# ISA1 (Isoamylase 1, chloroplastic) in Oryza sativa [D0TZF0]

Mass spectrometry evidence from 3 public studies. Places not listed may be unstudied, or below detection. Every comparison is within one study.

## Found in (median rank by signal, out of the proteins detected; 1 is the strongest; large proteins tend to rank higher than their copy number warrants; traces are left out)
- seed; rank 1200 of 6000 (1 study)
- leaf; rank 3500 of 6200 (1 study)

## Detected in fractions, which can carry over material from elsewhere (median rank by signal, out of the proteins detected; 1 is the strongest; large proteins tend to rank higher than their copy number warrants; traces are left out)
- mature grain, starch granules; rank 62 of 1200 (1 study)

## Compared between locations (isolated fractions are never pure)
- Oryza sativa | seed vs leaf | 46× higher (n=3)